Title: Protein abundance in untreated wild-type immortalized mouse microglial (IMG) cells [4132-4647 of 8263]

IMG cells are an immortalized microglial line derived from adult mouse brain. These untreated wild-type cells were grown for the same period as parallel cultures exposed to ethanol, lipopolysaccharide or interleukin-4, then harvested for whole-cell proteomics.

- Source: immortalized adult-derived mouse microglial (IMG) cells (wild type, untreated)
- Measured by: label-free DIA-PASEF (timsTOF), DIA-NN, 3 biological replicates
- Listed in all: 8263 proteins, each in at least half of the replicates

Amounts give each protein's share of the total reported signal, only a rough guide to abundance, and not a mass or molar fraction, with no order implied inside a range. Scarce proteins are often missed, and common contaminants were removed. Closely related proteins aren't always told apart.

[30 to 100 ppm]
- 0610009B22Rik
- Aagab
- Abca1
- Abhd10
- Acad10
- Acad12
- Acox1
- Acvr1
- Aen
- Agl
- Ahdc1
- Akap8l
- Aldh7a1
- Alg1
- Alg3
- Ampd3
- Ankmy2
- Ap5m1
- Arhgef10l
- Arpc1a
- Atf3
- Atp13a2
- Atp2c1
- Bcl10
- Bicd2
- Bnip2
- Brd3
- Camsap2
- Ccdc50
- Ccnt1
- Chmp1b1
- Chmp2b
- Churc1
- Cic
- Cog3
- Commd1
- Cops7a
- Ctbs
- Cuedc2
- Cwc27
- Cyb5r4
- Cyp2e1
- Dcxr
- Ddi1
- Ddrgk1
- Decr2
- Dennd6a
- Dhrs13
- Dhx8
- Dip2c
- Dis3l2
- Dnajb12
- Dph2
- Dph6
- Dtx3l
- Dym
- Eri3
- Ezh2
- Fam76b
- Fbxo3
- Fes
- Fndc3a
- Foxk1
- Gcfc2
- Gfer
- Gins1
- Gins3
- Glmn
- Gm49416
- Gmfg
- Gorasp1
- Gpn1
- Guk1
- Hdac10
- Hdac6
- Hmga2
- Hspa2
- Impact
- Ints14
- Irf2bp2
- Itpr2
- Lgalsl
- Lias
- Lzic
- Maip1
- Man2c1
- Map3k1
- Marcks
- Mbd3
- Mcat
- Med18
- Med25
- Mettl15
- Mettl6
- Mia2
- Mmaa
- Mnat1
- Mov10
- Mppe1
- Mrpl32
- Mrpl49
- Mrps12
- Mrps24
- Myd88
- Nacc1
- Nbeal2
- Ncoa7
- Ndufaf1
- Nlrp3
- Nol12
- Nol8
- Nucb2
- Orc4
- Orc5
- Ovca2
- Pacc1
- Paip1
- Parp9
- Pdcd5
- Pdcl
- Pip4k2b
- Plcb3
- Polb
- Pot1
- Ppfia1
- Praf2
- Prag1
- Prkrip1
- Ptcd1
- Ptges2
- Ptpn18
- Rabac1
- Rabgef1
- Rabl3
- Rad23a
- Rasal1
- Rassf4
- Rbm42
- Rbm5
- Rcbtb2
- Recql
- Riok1
- Rnf113a2
- Rnf149
- Runx1
- Rwdd2b
- Sars2
- Sash3
- Scfd2
- Scyl3
- Sde2
- Selenot
- Senp1
- Septin8
- Serf1
- Sestd1
- Sez6
- Siae
- Slbp
- Slc11a1
- Slc11a2
- Slc25a35
- Slc35c1
- Slc35e1
- Slc38a7
- Slc39a3
- Slc4a7
- Slx9
- Smg1
- Smn1
- Srbd1
- Stam
- Stambp
- Stard7
- Suv39h1
- Tada1
- Tbc1d13
- Tec
- Tfam
- Tfdp1
- Timeless
- Timm21
- Tle3
- Tmem104
- Tmem115
- Tmem126a
- Tmem97
- Tmf1
- Tnfrsf1b
- Tor1a
- Tprkb
- Trim32
- Trmu
- Ttc21a
- Ttc5
- Tut1
- Ubac2
- Ube2b
- Ubl7
- Ubxn6
- Ubxn7
- Uhrf2
- Unc119
- Uqcc1
- Usf2
- Usp36
- Virma
- Wars2
- Wdr81
- Whamm
- Yif1a
- Yif1b
- Zbtb2
- Zc3h13
- Zmym4
- Znf280c

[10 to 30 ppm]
- 9930111J21Rik2
- Aar2
- Abcd2
- Acbd6
- Actr8
- Adap1
- Adar
- Add3
- Ado
- Aff4
- Agpat2
- Aifm2
- Akt2
- Alg6
- Alkbh3
- Alkbh5
- Ankrd52
- Ankzf1
- Arb2a
- Arhgap9
- Arid4a
- Ascc2
- Atp11b
- Atp6v0d2
- Atxn7l3b
- Auh
- Bag3
- Bcas3
- Birc5
- Bscl2
- C2cd5
- C3ar1
- Caap1
- Calcrl
- Calhm2
- Cask
- Casp9
- Cast
- Ccdc43
- Ccnd1
- Ccnh
- Ccnl2
- Cd48
- Cd82
- Cdkal1
- Cfap36
- Cfap418
- Chd3
- Chek1
- Chid1
- Chmp4b
- Chuk
- Cisd3
- Cit
- Clec4d
- Clk3
- Cmip
- Cnot4
- Cnot8
- Cpeb4
- Crat
- Creld1
- Ddx11
- Des
- Dis3l
- Dna2
- Dnajc5
- Dpm3
- Dr1
- Dtd2
- Dus1l
- Dyrk1a
- Ehmt2
- Elovl5
- Ercc6
- Erlec1
- Espl1
- Fahd2a
- Fam177a1
- Fam241a
- Fanci
- Fcgr1
- Flot2
- Fnip2
- Focad
- Foxp1
- Fryl
- Fsaf1
- Gabarap
- Galc
- Gale
- Gas2l3
- Gemin7
- Gid4
- Glt8d1
- Gltp
- Glul
- Gmnn
- Gnpat
- Gnptab
- Gspt2
- H2ac21
- Hif1an
- Hira
- Hjurp
- Hps6
- Hs2st1
- Hsd17b7
- Hsdl2
- Hspa1l
- Iba57
- Ift27
- Il6st
- Ints2
- Ints4
- Ints6l
- Ipo13
- Irf8
- Irgm1
- Itm2b
- Itpr1
- Itprid2
- Jade2
- Jagn1
- Jak3
- Jmjd1c
- Kank3
- Kdm3a
- Kiaa0513
- Kiaa2013
- Kifbp
- Lcmt1
- Lmbrd1
- Lmf1
- Lpcat4
- Lrba
- Lrrc57
- Lsm14a
- Mad2l1bp
- Map3k3
- Mapk8
- Mars2
- Mast3
- Mcl1
- Mcm10
- Med23
- Mettl26
- Mfsd5
- Mgat1
- Mief1
- Mmgt1
- Mrpl42
- Mrps15
- Mtmr2
- Mysm1
- Naa30
- Nab2
- Ndufa5
- Ndufab1
- Nelfb
- Nfkb2
- Nfx1
- Nhlrc3
- Nipsnap2
- Nmnat3
- Nrm
- Nsl1
- Nudt19
- Pank2
- Pank3
- Pank4
- Patz1
- Pea15
- Pgpep1
- Phf23
- Pik3r5
- Pisd
- Plscr3
- Plxnc1
- Pms2
- Pnpla6
- Polr3c
- Polr3h
- Polrmt
- Ppcs
- Pphln1
- Ppp3r1
- Ppp4r3b
- Prcc
- Prdm10
- Prex1
- Prkar2b
- Prune1
- Psd4
- Ptpn7
- Pusl1
- Pym1
- Q3TQI7 (Splicing factor C9orf78 homolog)
- Rab24
- Rab34
- Rad51
- Ralgapa2
- Rap2a
- Rc3h1
- Reps1
- Retsat
- Rfx1
- Rhob
- Rhot2
- Rnf115
- RO60
- Rogdi
- Rpusd4
- Rsrc1
- Sacs
- Saraf
- Sbf1
- Scaf8
- Sco1
- Scrn3
- Sdhaf2
- Serhl
- Setdb1
- Sfn
- Sfxn2
- Sgf29
- Sh3kbp1
- Simc1
- Sirt1
- Skp2
- Slc12a4
- Slc17a5
- Slc38a10
- Slc66a3
- Slco4a1
- Snap29
- Snap47
- Snx18
- Snx8
- Ssh3
- Supt7l
- Surf2
- Tacc3
- Taf6l
- Tapbpl
- Tbc1d1
- Tbc1d10b
- Tbc1d31
- Tbc1d5
- Tfap4
- Tfe3
- Tgs1
- Thoc7
- Tia1
- Ticrr
- Timm10
- Tkfc
- Tlk1
- Tln2
- Tmem106b
- Tmem131
- Tmem41b
- Tnpo2
- Tom1
- Tpx2
- Trappc6b
- Trip11
- Tsc22d4
- Tspan14
- Ttc4
- Ttpal
- Ube2g1
- Ube2q1
- Ube2t
- Ube3d
- Ubiad1
- Ublcp1
- Uckl1
- Uqcr10
- Urb1
- Usf1
- Usp31
- Uxt
- Vipas39
- Vps45
- Vsir
- Wdr44
- Wdr45
- Wdr73
- Xpo6
- Xxylt1
- Yeats2
- Ypel5
- Yrdc
- Zc3h7a
- Zcchc10
- Zcchc4
- Zfx
- Znf281
- Znf655